# Protein content of cultured primary human coronary artery endothelial cells with their extracellular matrix [1-473 of 4736]

Primary endothelial cells from human coronary arteries were grown in culture. Each flask was solubilized in urea without removing the matrix the cells had laid down, so the cell layer and its deposited extracellular matrix were analysed together without fractionation. Endothelial cells line blood vessels and secrete matrix, clotting and fibrinolysis regulators as well as signalling proteins.

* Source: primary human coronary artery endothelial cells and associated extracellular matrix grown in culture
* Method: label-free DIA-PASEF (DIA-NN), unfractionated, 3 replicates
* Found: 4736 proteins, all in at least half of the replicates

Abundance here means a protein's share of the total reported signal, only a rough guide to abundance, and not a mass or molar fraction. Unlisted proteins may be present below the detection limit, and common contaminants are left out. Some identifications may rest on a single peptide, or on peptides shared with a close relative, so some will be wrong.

Vimentin (VIM/DES): 0.94%; Actin, cytoplasmic 1 (ACTB/ACTG1): 0.89%; Glyceraldehyde-3-phosphate dehydrogenase (GAPDH): 0.81%; Ezrin (EZR/MSN/RDX): 0.8%; Endoplasmin (HSP90B1): 0.72%; Cofilin-1 (CFL1/CFL2): 0.58%; Peptidyl-prolyl cis-trans isomerase A (PPIA): 0.57%; Histone H4 (H4C1): 0.57%; Plasminogen activator inhibitor 1 (SERPINE1): 0.57%; Eukaryotic initiation factor 4A-I (EIF4A1/EIF4A2): 0.56%; Peroxiredoxin-1 (PRDX1/PRDX4): 0.55%; Thioredoxin domain-containing protein 5 (TXNDC5): 0.53%; Heat shock protein HSP 90-beta (HSP90AB1): 0.53%.
Annexin A2 (ANXA2): 0.52%; Myosin regulatory light chain 12B (MYL12B/MYL12A): 0.51%; Alpha-enolase (ENO1): 0.51%; Tubulin alpha-1C chain (TUBA1C): 0.5%; Peptidyl-prolyl cis-trans isomerase B (PPIB): 0.46%; Profilin-1 (PFN1): 0.45%; Heat shock protein HSP 90-alpha (HSP90AA1/HSP90AB1/HSP90AB2P): 0.45%; Histone H2B type 1-K (H2BC12/H2BC11/H2BC17/…): 0.44%; Heat shock cognate 71 kDa protein (HSPA8/HSPA2): 0.43%; Large ribosomal subunit protein P2 (RPLP2): 0.41%; Pyruvate kinase PKM (PKM): 0.4%; ATP synthase F(1) complex subunit beta, mitochondrial (ATP5F1B): 0.39%; L-lactate dehydrogenase A chain (LDHA): 0.39%.
Protein disulfide-isomerase A3 (PDIA3): 0.39%; Calreticulin (CALR): 0.38%; Myosin light polypeptide 6 (MYL6): 0.38%; Endoplasmic reticulum chaperone BiP (HSPA5): 0.36%; Annexin A1 (ANXA1): 0.36%; Tubulin beta-4A chain (TUBB4A/TUBB): 0.35%; Small ribosomal subunit protein eS21 (RPS21): 0.35%; Heterogeneous nuclear ribonucleoproteins C1/C2 (HNRNPC): 0.35%; Galectin-1 (LGALS1): 0.35%; Tubulin alpha-4A chain (TUBA4A): 0.35%; Protein disulfide-isomerase (P4HB): 0.34%; Small ribosomal subunit protein uS2 (RPSA): 0.34%; ATP synthase F(1) complex subunit alpha, mitochondrial (ATP5F1A): 0.34%.
Histone H2A type 2-B (H2AC21): 0.34%; 14-3-3 protein theta (YWHAQ/YWHAB/YWHAG/…): 0.34%; Nucleoside diphosphate kinase A (NME1): 0.33%; 10 kDa heat shock protein, mitochondrial (HSPE1): 0.33%; 14-3-3 protein zeta/delta (YWHAZ): 0.33%; Tubulin beta chain (TUBB): 0.32%; Prelamin-A/C (LMNA): 0.32%; Tubulin beta-3 chain (TUBB3/TUBB6): 0.32%; F-actin-capping protein subunit alpha-2 (CAPZA2/CAPZA1): 0.32%; Peroxiredoxin-2 (PRDX2): 0.3%; Large ribosomal subunit protein P1 (RPLP1): 0.3%; 60 kDa heat shock protein, mitochondrial (HSPD1): 0.3%; Transgelin-2 (TAGLN2): 0.3%.
Cysteine and glycine-rich protein 1 (CSRP1): 0.3%; Annexin A5 (ANXA5): 0.29%; Cathepsin B (CTSB): 0.29%; Malate dehydrogenase, mitochondrial (MDH2): 0.29%; Heat shock protein beta-1 (HSPB1): 0.29%; Nucleolin (NCL): 0.28%; Triosephosphate isomerase (TPI1): 0.28%; L-lactate dehydrogenase B chain (LDHB): 0.28%; Elongation factor 1-alpha 1 (EEF1A1/EEF1A1P5): 0.28%; Serine/arginine-rich splicing factor 3 (SRSF3): 0.28%; Exportin-2 (CSE1L): 0.28%; Stress-70 protein, mitochondrial (HSPA9): 0.27%; Caveolae-associated protein 1 (CAVIN1): 0.27%.
Moesin (MSN): 0.27%; Eukaryotic translation initiation factor 5A-1 (EIF5A): 0.26%; Small ribosomal subunit protein eS7 (RPS7): 0.26%; Serpin H1 (SERPINH1): 0.26%; Heterogeneous nuclear ribonucleoprotein D-like (HNRNPDL/HNRNPAB): 0.26%; Protein disulfide-isomerase A6 (PDIA6): 0.25%; Purine nucleoside phosphorylase (PNP): 0.25%; Alpha-actinin-4 (ACTN4/ACTN1): 0.25%; Fructose-bisphosphate aldolase A (ALDOA): 0.25%; Heterogeneous nuclear ribonucleoprotein K (HNRNPK): 0.24%; Heterogeneous nuclear ribonucleoprotein A/B (HNRNPAB): 0.24%; Transketolase (TKT): 0.23%; PDZ and LIM domain protein 1 (PDLIM1): 0.23%.
Eukaryotic initiation factor 4A-III (EIF4A3/EIF4A1/EIF4A2): 0.23%; Non-selective voltage-gated ion channel VDAC3 (VDAC3): 0.23%; Myosin regulatory light polypeptide 9 (MYL9): 0.23%; Filamin-B (FLNB/FLNA/FLNC): 0.22%; Calmodulin-1 (CALM1/CALM2/CALM3): 0.22%; Transitional endoplasmic reticulum ATPase (VCP): 0.22%; Keratin, type II cytoskeletal 7 (KRT7): 0.21%; Microtubule-associated protein 1B (MAP1B/MAP1A): 0.21%; Small ribosomal subunit protein eS28 (RPS28): 0.21%; Non-selective voltage-gated ion channel VDAC1 (VDAC1): 0.21%; Large ribosomal subunit protein uL11 (RPL12): 0.21%; Calumenin (CALU): 0.21%; Glutathione S-transferase omega-1 (GSTO1): 0.21%.
LIM and SH3 domain protein 1 (LASP1): 0.21%; Prostaglandin E synthase 3 (PTGES3): 0.2%; Small ribosomal subunit protein eS25 (RPS25): 0.2%; Chloride intracellular channel protein 1 (CLIC1): 0.2%; Heterogeneous nuclear ribonucleoprotein H (HNRNPH1): 0.2%; Endoplasmic reticulum resident protein 29 (ERP29): 0.2%; Nestin (NES): 0.19%; Thioredoxin-dependent peroxide reductase, mitochondrial (PRDX3): 0.19%; Fatty acid-binding protein 5 (FABP5): 0.19%; Nucleoside diphosphate kinase B (NME2): 0.19%; Stathmin (STMN1/STMN2): 0.19%; Non-selective voltage-gated ion channel VDAC2 (VDAC2): 0.19%; Reticulocalbin-1 (RCN1): 0.18%.
Prosaposin (PSAP): 0.18%; Heterogeneous nuclear ribonucleoproteins A2/B1 (HNRNPA2B1): 0.18%; Ribonuclease inhibitor (RNH1): 0.18%; POTE ankyrin domain family member I (POTEI): 0.18%; Transgelin (TAGLN): 0.18%; Caldesmon (CALD1): 0.17%; Integrin alpha-5 (ITGA5): 0.17%; WD repeat-containing protein 1 (WDR1): 0.17%; Small ribosomal subunit protein eS12 (RPS12): 0.17%; Heterogeneous nuclear ribonucleoprotein M (HNRNPM): 0.17%; Protein disulfide-isomerase A4 (PDIA4): 0.17%; Hsc70-interacting protein (ST13): 0.17%; Cathepsin D (CTSD): 0.17%.
Major vault protein (MVP): 0.17%; Neuroblast differentiation-associated protein AHNAK (AHNAK): 0.17%; Transaldolase (TALDO1): 0.16%; Stress-induced-phosphoprotein 1 (STIP1): 0.16%; Myosin-9 (MYH9): 0.16%; Elongation factor 1-delta (EEF1D): 0.16%; Prohibitin 1 (PHB1): 0.16%; Peroxiredoxin-6 (PRDX6): 0.16%; Rab GDP dissociation inhibitor beta (GDI2): 0.16%; GTP-binding nuclear protein Ran (RAN): 0.16%; F-actin-capping protein subunit alpha-1 (CAPZA1): 0.15%; Small ribosomal subunit protein eS6 (RPS6): 0.15%; Small ribosomal subunit protein RACK1 (RACK1): 0.15%.
Tropomyosin alpha-3 chain (TPM3): 0.15%; Large ribosomal subunit protein uL10 (RPLP0): 0.15%; Glutathione S-transferase P (GSTP1): 0.15%; Sorcin (SRI): 0.15%; Serine/arginine-rich splicing factor 4 (SRSF4/SRSF5/SRSF6): 0.15%; Heterogeneous nuclear ribonucleoprotein R (HNRNPR/SYNCRIP): 0.15%; Fibronectin (FN1): 0.15%; Nucleosome assembly protein 1-like 1 (NAP1L1): 0.15%; Rho GDP-dissociation inhibitor 1 (ARHGDIA): 0.15%; Adenine phosphoribosyltransferase (APRT): 0.14%; Thioredoxin domain-containing protein 17 (TXNDC17): 0.14%; Thrombospondin-1 (THBS1): 0.14%; T-complex protein 1 subunit delta (CCT4): 0.14%.
Spermidine synthase (SRM): 0.14%; Small nuclear ribonucleoprotein-associated proteins B and B' (SNRPB/SNRPN): 0.14%; Small ribosomal subunit protein eS10 (RPS10): 0.14%; Zyxin (ZYX): 0.14%; Serine/arginine-rich splicing factor 1 (SRSF1): 0.14%; Filamin-A (FLNA): 0.14%; Plastin-3 (PLS3): 0.13%; Adenylyl cyclase-associated protein 1 (CAP1): 0.13%; Prohibitin-2 (PHB2): 0.13%; Aldehyde dehydrogenase 1A1 (ALDH1A1): 0.13%; Ubiquitin carboxyl-terminal hydrolase isozyme L1 (UCHL1): 0.13%; Peroxiredoxin-5, mitochondrial (PRDX5): 0.13%; Caveolae-associated protein 2 (CAVIN2): 0.13%.
Annexin A3 (ANXA3): 0.13%; Nuclear transport factor 2 (NUTF2): 0.13%; Keratin, type I cytoskeletal 18 (KRT18/KRT19): 0.13%; Lysosome-associated membrane glycoprotein 2 (LAMP2): 0.12%; Lupus La protein (SSB): 0.12%; Dual specificity mitogen-activated protein kinase kinase 1 (MAP2K1): 0.12%; ATP-dependent RNA helicase DDX39A (DDX39A/DDX39B): 0.12%; Small ribosomal subunit protein uS3 (RPS3): 0.12%; T-complex protein 1 subunit alpha (TCP1): 0.12%; 14-3-3 protein epsilon (YWHAE): 0.12%; Lactoylglutathione lyase (GLO1): 0.12%; Parkinson disease protein 7 (PARK7): 0.12%; Elongation factor 2 (EEF2): 0.12%.
Thioredoxin domain-containing protein 12 (TXNDC12): 0.12%; SH3 domain-binding glutamic acid-rich-like protein 3 (SH3BGRL3): 0.12%; Protein CDV3 homolog (CDV3): 0.12%; T-complex protein 1 subunit zeta (CCT6A): 0.12%; Superoxide dismutase [Cu-Zn] (SOD1): 0.12%; T-complex protein 1 subunit gamma (CCT3): 0.12%; Proteasome subunit alpha type-1 (PSMA1): 0.12%; Fascin (FSCN1): 0.12%; PDZ and LIM domain protein 7 (PDLIM7): 0.12%; Septin-6 (SEPTIN6/SEPTIN8/SEPTIN11): 0.12%; Histone-binding protein RBBP4 (RBBP4/RBBP7): 0.12%; Dynactin subunit 2 (DCTN2): 0.12%; Polyadenylate-binding protein 1 (PABPC1/PABPC3): 0.11%.
Ras suppressor protein 1 (RSU1): 0.11%; Lysosome-associated membrane glycoprotein 1 (LAMP1): 0.11%; Reticulocalbin-3 (RCN3): 0.11%; Protein SEC13 homolog (SEC13): 0.11%; Complement component 1 Q subcomponent-binding protein, mitochondrial (C1QBP): 0.11%; Tumor protein D54 (TPD52L2): 0.11%; Large ribosomal subunit protein uL18 (RPL5): 0.11%; Keratin, type II cytoskeletal 8 (KRT8/KRT7/KRT5/…): 0.11%; Small ribosomal subunit protein eS1 (RPS3A): 0.11%; Phosphoglycerate kinase 1 (PGK1): 0.11%; T-complex protein 1 subunit beta (CCT2): 0.11%; Polypyrimidine tract-binding protein 1 (PTBP1): 0.11%; Protein-glutamine gamma-glutamyltransferase 2 (TGM2): 0.11%.
SUMO-conjugating enzyme UBC9 (UBE2I): 0.11%; ATP synthase peripheral stalk subunit OSCP, mitochondrial (ATP5PO): 0.11%; Protein SET (SET): 0.1%; Gelsolin (GSN): 0.1%; Small ribosomal subunit protein eS19 (RPS19): 0.1%; Histone H2B type 1-J (H2BC11/H2BC17/H2BC3/…): 0.1%; Eukaryotic translation initiation factor 6 (EIF6): 0.1%; 26S proteasome regulatory subunit 6A (PSMC3): 0.1%; Vinculin (VCL): 0.1%; Actin-related protein 2/3 complex subunit 4 (ARPC4): 0.1%; Protein S100-A11 (S100A11): 0.1%; Rho GDP-dissociation inhibitor 2 (ARHGDIB): 0.1%; PDZ and LIM domain protein 4 (PDLIM4): 0.1%.
Ras GTPase-activating protein-binding protein 1 (G3BP1): 0.099%; Thioredoxin (TXN): 0.099%; Large ribosomal subunit protein uL23 (RPL23A): 0.099%; Splicing factor, proline- and glutamine-rich (SFPQ): 0.099%; Src substrate cortactin (CTTN): 0.098%; Calponin-2 (CNN2): 0.098%; Small ribosomal subunit protein eS24 (RPS24): 0.098%; Small ribosomal subunit protein uS11 (RPS14): 0.097%; Dihydropyrimidinase-related protein 2 (DPYSL2): 0.097%; Eukaryotic translation initiation factor 4H (EIF4H): 0.097%; Proteasome subunit alpha type-6 (PSMA6): 0.096%; Heterogeneous nuclear ribonucleoprotein D0 (HNRNPD): 0.096%; Glutathione peroxidase 1 (GPX1): 0.096%.
Heterogeneous nuclear ribonucleoprotein A1 (HNRNPA1): 0.096%; Alpha-actinin-1 (ACTN1): 0.096%; UMP-CMP kinase (CMPK1): 0.094%; Ubiquitin-conjugating enzyme E2 N (UBE2N): 0.094%; Serine/arginine-rich splicing factor 7 (SRSF7): 0.094%; Inorganic pyrophosphatase 2, mitochondrial (PPA2): 0.094%; Serine/arginine-rich splicing factor 11 (SRSF11): 0.094%; Small ribosomal subunit protein eS8 (RPS8): 0.092%; Aspartate aminotransferase, mitochondrial (GOT2): 0.092%; 14-3-3 protein gamma (YWHAG): 0.092%; Large ribosomal subunit protein eL6 (RPL6): 0.091%; Prefoldin subunit 6 (PFDN6): 0.091%; Serine/arginine-rich splicing factor 2 (SRSF2/SRSF8): 0.091%.
X-ray repair cross-complementing protein 5 (XRCC5): 0.091%; Guanine nucleotide-binding protein G(I)/G(S)/G(T) subunit beta-1 (GNB1/GNB2/GNB4): 0.09%; Adenylate kinase isoenzyme 1 (AK1): 0.09%; Malate dehydrogenase, cytoplasmic (MDH1): 0.09%; F-actin-capping protein subunit beta (CAPZB): 0.089%; Elongation factor 1-beta (EEF1B2): 0.089%; Heterogeneous nuclear ribonucleoprotein U (HNRNPU): 0.088%; T-complex protein 1 subunit theta (CCT8): 0.088%; Ubiquitin-like FUBI-ribosomal protein eS30 fusion protein (FAU): 0.088%; Dynein axonemal heavy chain 8 (DNAH8): 0.088%; CD44 antigen (CD44): 0.087%; Septin-2 (SEPTIN2): 0.085%; SAP domain-containing ribonucleoprotein (SARNP): 0.085%.
Large ribosomal subunit protein eL22 (RPL22): 0.085%; RNA-binding motif protein, X chromosome (RBMX/RBMXL1): 0.084%; Peptidyl-prolyl cis-trans isomerase FKBP10 (FKBP10): 0.083%; Xaa-Pro aminopeptidase 3 (XPNPEP3): 0.083%; Tripeptidyl-peptidase 1 (TPP1): 0.082%; RuvB-like 1 (RUVBL1): 0.082%; Thioredoxin-like protein 1 (TXNL1): 0.082%; Large ribosomal subunit protein eL30 (RPL30): 0.081%; Adenosylhomocysteinase (AHCY): 0.081%; EGF-containing fibulin-like extracellular matrix protein 1 (EFEMP1): 0.08%; 14-3-3 protein beta/alpha (YWHAB): 0.08%; Tubulin beta-6 chain (TUBB6): 0.08%; 26S proteasome regulatory subunit 8 (PSMC5): 0.08%.
Tight junction protein 2 (TJP2): 0.079%; Serpin B6 (SERPINB6): 0.079%; Acidic leucine-rich nuclear phosphoprotein 32 family member A (ANP32A): 0.079%; 6-phosphogluconolactonase (PGLS): 0.079%; Talin-1 (TLN1): 0.079%; Vasodilator-stimulated phosphoprotein (VASP): 0.078%; Proteasome subunit alpha type-5 (PSMA5): 0.077%; CCN family member 2 (CCN2): 0.077%; Eukaryotic peptide chain release factor subunit 1 (ETF1): 0.076%; Endoplasmic reticulum resident protein 44 (ERP44): 0.076%; Proteasome subunit beta type-2 (PSMB2): 0.076%; Serine/arginine-rich splicing factor 9 (SRSF9): 0.076%; Serine protease HTRA1 (HTRA1): 0.075%.
Tropomyosin 1 (Alpha), isoform CRA_m (TPM1): 0.075%; Heterogeneous nuclear ribonucleoprotein Q (SYNCRIP): 0.075%; RNA-binding protein FUS (FUS/TAF15): 0.075%; Protein CutA (CUTA): 0.075%; T-complex protein 1 subunit epsilon (CCT5): 0.075%; Small ribosomal subunit protein uS8 (RPS15A): 0.074%; Small ribosomal subunit protein uS10 (RPS20): 0.074%; Staphylococcal nuclease domain-containing protein 1 (SND1): 0.074%; Cytochrome c oxidase subunit 7A2, mitochondrial (COX7A2): 0.074%; Tryptophan--tRNA ligase, cytoplasmic (WARS1): 0.073%; Elongation factor Tu, mitochondrial (TUFM): 0.073%; LIM domain and actin-binding protein 1 (LIMA1): 0.073%; Large ribosomal subunit protein eL13 (RPL13): 0.073%.
Tubulin alpha-3C chain (TUBA3C/TUBA3D/TUBA3E/…): 0.073%; Probable ATP-dependent RNA helicase DDX5 (DDX5/DDX17): 0.073%; Peptidyl-prolyl cis-trans isomerase FKBP3 (FKBP3): 0.073%; Glucose-6-phosphate 1-dehydrogenase (G6PD): 0.073%; Nascent polypeptide-associated complex subunit alpha, muscle-specific form (NACA): 0.073%; Large ribosomal subunit protein uL5 (RPL11): 0.073%; Platelet-activating factor acetylhydrolase IB subunit alpha2 (PAFAH1B2): 0.071%; Large ribosomal subunit protein bL12m (MRPL12): 0.071%; Large ribosomal subunit protein uL24 (RPL26): 0.071%; Glucosidase 2 subunit beta (PRKCSH): 0.071%; 26S proteasome regulatory subunit 6B (PSMC4): 0.07%; Quinone oxidoreductase PIG3 (TP53I3): 0.07%; Coronin-1C (CORO1C): 0.069%.
Microtubule-associated protein 4 (MAP4): 0.069%; Heat shock 70 kDa protein 1A (HSPA1A/HSPA1B/HSPA1L): 0.068%; Isocitrate dehydrogenase [NADP] cytoplasmic (IDH1/IDH2): 0.068%; Galectin-3 (LGALS3): 0.068%; Inhibitor of nuclear factor kappa-B kinase-interacting protein (IKBIP): 0.068%; Eukaryotic translation initiation factor 5 (EIF5): 0.068%; Large ribosomal subunit protein uL6 (RPL9): 0.068%; Translationally-controlled tumor protein (TPT1): 0.068%; Adenylate kinase 2, mitochondrial (AK2): 0.068%; Barrier-to-autointegration factor (BANF1): 0.067%; Complement C3 (C3): 0.067%; Proteasome subunit beta type-6 (PSMB6): 0.067%; Glutamate dehydrogenase 1, mitochondrial (GLUD1): 0.067%.
Protein S100-A13 (S100A13): 0.067%; Peroxiredoxin-4 (PRDX4): 0.067%; Bleomycin hydrolase (BLMH): 0.067%; 26S proteasome non-ATPase regulatory subunit 14 (PSMD14): 0.067%; Tubulin-like protein alpha-4B (TUBA4B): 0.067%; PDZ and LIM domain protein 5 (PDLIM5): 0.066%; Synaptic vesicle membrane protein VAT-1 homolog (VAT1): 0.066%; Ubiquilin-4 (UBQLN4/UBQLN1): 0.066%; Dynein light chain roadblock-type 1 (DYNLRB1): 0.066%; Guanine nucleotide-binding protein subunit alpha-13 (GNA13): 0.066%; Dipeptidyl peptidase 1 (CTSC): 0.066%; Vacuolar protein sorting-associated protein 4B (VPS4B/VPS4A): 0.066%; U6 snRNA-associated Sm-like protein LSm3 (LSM3): 0.066%.
N-acetylglucosamine-6-sulfatase (GNS): 0.065%; Serpin B8 (SERPINB8/SERPINB9): 0.065%; Small ubiquitin-related modifier 3 (SUMO3/SUMO2): 0.065%; Beta-hexosaminidase subunit beta (HEXB): 0.065%; Destrin (DSTN): 0.065%; Aldo-keto reductase family 1 member B1 (AKR1B1): 0.065%; Large ribosomal subunit protein uL4 (RPL4): 0.064%; Ubiquitin carboxyl-terminal hydrolase 5 (USP5): 0.064%; Thioredoxin reductase 1, cytoplasmic (TXNRD1): 0.064%; Ubiquitin-like modifier-activating enzyme 1 (UBA1): 0.064%; Cytoskeleton-associated protein 4 (CKAP4): 0.064%; Cytosolic acyl coenzyme A thioester hydrolase (ACOT7): 0.063%; Histone H3.1 (H3C1/H3-3A/H3-4/…): 0.063%.
Protein canopy homolog 2 (CNPY2): 0.063%; Cathepsin Z (CTSZ): 0.062%; SPARC (SPARC): 0.062%; Adenosine 5'-monophosphoramidase HINT1 (HINT1): 0.062%; Four and a half LIM domains protein 2 (FHL2): 0.062%; Coatomer subunit delta (ARCN1): 0.061%; UDP-N-acetylhexosamine pyrophosphorylase (UAP1/UAP1L1): 0.061%; Proteasome subunit alpha type-7 (PSMA7): 0.061%; Heterogeneous nuclear ribonucleoprotein A3 (HNRNPA3): 0.061%; 26S proteasome non-ATPase regulatory subunit 8 (PSMD8): 0.061%; Bifunctional 3'-phosphoadenosine 5'-phosphosulfate synthase 2 (PAPSS2): 0.061%; Activated RNA polymerase II transcriptional coactivator p15 (SUB1): 0.061%; Serine/threonine-protein phosphatase 2A 65 kDa regulatory subunit A alpha isoform (PPP2R1A): 0.061%.
Ubiquitin-fold modifier 1 (UFM1): 0.061%; Small ribosomal subunit protein uS13 (RPS18): 0.06%; Far upstream element-binding protein 1 (FUBP1): 0.06%; Trifunctional enzyme subunit beta, mitochondrial (HADHB): 0.06%; Aldehyde dehydrogenase, mitochondrial (ALDH2): 0.06%; Annexin A6 (ANXA6): 0.06%; Structural maintenance of chromosomes protein 1A (SMC1A): 0.06%; Methionine synthase (MTR): 0.06%; Drebrin (DBN1): 0.06%; Ubiquitin-conjugating enzyme E2 L3 (UBE2L3): 0.059%; Hypoxia up-regulated protein 1 (HYOU1): 0.059%; Calnexin (CANX): 0.059%; Muscleblind-like protein 2 (MBNL2/MBNL1): 0.059%.
Platelet-activating factor acetylhydrolase IB subunit alpha1 (PAFAH1B3): 0.059%; Electron transfer flavoprotein subunit alpha, mitochondrial (ETFA): 0.059%; Proteasome activator complex subunit 1 (PSME1): 0.059%; 26S proteasome regulatory subunit 4 (PSMC1): 0.058%; Heat shock 70 kDa protein 4L (HSPA4L/HSPA4/HSPH1): 0.058%; Ras GTPase-activating protein-binding protein 2 (G3BP2): 0.058%; RNA-binding protein Raly (RALY): 0.058%; Insulin-like growth factor 2 mRNA-binding protein 3 (IGF2BP3): 0.058%; Acetyl-CoA acetyltransferase, mitochondrial (ACAT1): 0.058%; Clathrin heavy chain 1 (CLTC): 0.058%; Lamin-B2 (LMNB2): 0.058%; Gamma-crystallin C (CRYGC/CRYGB/CRYGA): 0.058%; Dihydropyrimidinase-related protein 3 (DPYSL3): 0.058%.
Myeloid-derived growth factor (MYDGF): 0.058%; UV excision repair protein RAD23 homolog B (RAD23B): 0.057%; von Willebrand factor (VWF): 0.057%; Annexin A4 (ANXA4): 0.057%; Small nuclear ribonucleoprotein Sm D2 (SNRPD2): 0.057%; Large ribosomal subunit protein eL21 (RPL21): 0.057%; Proteasome subunit alpha type-4 (PSMA4): 0.057%; Calcyclin-binding protein (CACYBP): 0.057%; Clathrin light chain A (CLTA): 0.057%; X-ray repair cross-complementing protein 6 (XRCC6): 0.056%; Stomatin-like protein 2, mitochondrial (STOML2): 0.056%; Ubiquitin-conjugating enzyme E2 variant 1 (UBE2V1/UBE2V2): 0.056%; Mesencephalic astrocyte-derived neurotrophic factor (MANF): 0.056%.
5-hydroxymethyl-dUMP N-hydrolase (DNPH1): 0.056%; Small ribosomal subunit protein uS9 (RPS16): 0.056%; U1 small nuclear ribonucleoprotein 70 kDa (SNRNP70): 0.056%; Histone H1.5 (H1-5): 0.056%; Nicotinamide N-methyltransferase (NNMT): 0.056%; Glutaredoxin-3 (GLRX3): 0.055%; Methionine adenosyltransferase 2 subunit beta (MAT2B): 0.055%; Actin-related protein 3 (ACTR3): 0.055%; Septin-7 (SEPTIN7): 0.054%; N-acetylneuraminate-9-phosphate synthase (NANS): 0.054%; Tropomodulin-3 (TMOD3): 0.054%; Tropomyosin beta chain (TPM2/TPM1): 0.054%; Large ribosomal subunit protein eL27 (RPL27): 0.054%.
Actin-related protein 2/3 complex subunit 2 (ARPC2): 0.053%; NSFL1 cofactor p47 (NSFL1C): 0.053%; Insulin-like growth factor-binding protein 7 (IGFBP7): 0.053%; Integrin beta-1 (ITGB1): 0.053%; ATP-dependent RNA helicase DDX3X (DDX3X/DDX3Y): 0.052%; ADP-sugar pyrophosphatase (NUDT5): 0.052%; ATP synthase F(1) complex subunit gamma, mitochondrial (ATP5F1C): 0.052%; ATPase GET3 (GET3): 0.052%; Serpin B9 (SERPINB9): 0.051%; Matrin-3 (MATR3): 0.051%; Large ribosomal subunit protein eL24 (RPL24): 0.051%; Heterogeneous nuclear ribonucleoprotein H3 (HNRNPH3): 0.051%; Hepatoma-derived growth factor (HDGF): 0.051%.
Peptidyl-prolyl cis-trans isomerase C (PPIC): 0.051%; Filamin-binding LIM protein 1 (FBLIM1): 0.051%; ATP synthase F(1) complex subunit delta, mitochondrial (ATP5F1D): 0.051%; Polypyrimidine tract-binding protein 2 (PTBP2): 0.051%; GrpE protein homolog 1, mitochondrial (GRPEL1): 0.051%; Neutral alpha-glucosidase AB (GANAB): 0.051%; BTB/POZ domain-containing protein KCTD12 (KCTD12): 0.051%; Glyoxalase domain-containing protein 4 (GLOD4): 0.05%; Glycine--tRNA ligase (GARS1): 0.05%; Large ribosomal subunit protein uL22 (RPL17): 0.05%; Serine/arginine-rich splicing factor 6 (SRSF6): 0.05%; ATP synthase peripheral stalk subunit d, mitochondrial (ATP5PD): 0.05%; Programmed cell death 6-interacting protein (PDCD6IP): 0.05%.
Serine-threonine kinase receptor-associated protein (STRAP): 0.05%; T-complex protein 1 subunit eta (CCT7): 0.049%; Small nuclear ribonucleoprotein F (SNRPF): 0.049%; Electron transfer flavoprotein subunit beta (ETFB): 0.049%; Ras-related protein Rab-35 (RAB35): 0.049%; Heterogeneous nuclear ribonucleoprotein L (HNRNPL): 0.049%; 28 kDa heat- and acid-stable phosphoprotein (PDAP1): 0.048%; Large ribosomal subunit protein uL3 (RPL3): 0.048%; Proliferation-associated protein 2G4 (PA2G4): 0.048%; Vigilin (HDLBP): 0.048%; EH domain-containing protein 1 (EHD1/EHD2): 0.047%; Catenin delta-1 (CTNND1): 0.047%; Ubiquitin-associated protein 2-like (UBAP2L): 0.047%.
Succinate--CoA ligase [ADP/GDP-forming] subunit alpha, mitochondrial (SUCLG1): 0.047%; Microtubule-associated protein 1 light chain 3 alpha (MAP1LC3A): 0.047%; Cytochrome c oxidase subunit 4 isoform 1, mitochondrial (COX4I1): 0.047%; rRNA 2'-O-methyltransferase fibrillarin (FBL): 0.047%; Importin subunit alpha-4 (KPNA3): 0.047%; NHP2-like protein 1 (SNU13): 0.047%; Proteasome subunit beta type-3 (PSMB3): 0.047%; Heat shock 70 kDa protein 4 (HSPA4): 0.046%; Actin-related protein 2/3 complex subunit 1B (ARPC1B): 0.046%; Small ubiquitin-related modifier 1 (SUMO1): 0.046%; ADP-ribosylation factor-like protein 3 (ARL3): 0.046%; Small ribosomal subunit protein eS17 (RPS17): 0.046%; 3-hydroxyacyl-CoA dehydrogenase type-2 (HSD17B10): 0.046%.
Sorting nexin-3 (SNX3/SNX12): 0.046%; Cofilin-2 (CFL2): 0.046%; Prolyl 3-hydroxylase 1 (P3H1): 0.046%; Nucleosome assembly protein 1-like 4 (NAP1L4): 0.046%; Signal recognition particle 9 kDa protein (SRP9): 0.045%; Prefoldin subunit 2 (PFDN2): 0.045%; Polyadenylate-binding protein 2 (PABPN1): 0.045%; TAR DNA-binding protein 43 (TARDBP): 0.045%; Plectin (PLEC): 0.045%; Farnesyl pyrophosphate synthase (FDPS): 0.044%; cAMP-dependent protein kinase type II-alpha regulatory subunit (PRKAR2A/PRKAR2B): 0.044%; Splicing factor U2AF 65 kDa subunit (U2AF2): 0.044%; 26S proteasome non-ATPase regulatory subunit 4 (PSMD4): 0.044%.
Tubulin-specific chaperone A (TBCA): 0.044%; Tropomyosin alpha-4 chain (TPM4): 0.044%; Small ribosomal subunit protein uS4 (RPS9): 0.044%; Prolyl 4-hydroxylase subunit alpha-2 (P4HA2): 0.044%; Eukaryotic translation initiation factor 2 subunit 2 (EIF2S2): 0.044%.

Alongside cytoskeletal and glycolytic proteins, plasminogen activator inhibitor 1 (SERPINE1), a major secreted product of cultured endothelium, ranks among the most abundant proteins. TXNDC5, an ER thiol oxidoreductase, sits near the top together with the ER chaperones endoplasmin, BiP, calreticulin, PDI and cyclophilin B, which fits a cell type busy folding and secreting proteins. Cells from different donors can differ appreciably in composition.